**LYS1 – Note:Similar to LYS1 Homocitrate synthase, mitochondrial (Yarrowia lipolytica (strain CLIB 122 / E 150)) in Yarrowia lipolytica [YALI_ATCC20460_F012890.1]**

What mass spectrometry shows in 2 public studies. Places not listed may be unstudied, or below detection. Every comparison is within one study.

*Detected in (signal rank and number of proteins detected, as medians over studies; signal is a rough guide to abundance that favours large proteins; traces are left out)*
cultured cells  #260 of 4300 (2 studies, 240 to 280)

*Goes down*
29 h vs 8 h, in Yarrowia lipolytica W29 cells in a time-course culture: 1.5x (n=2)
50 h vs 8 h, in Yarrowia lipolytica W29 cells in a time-course culture: 1.5x (n=3)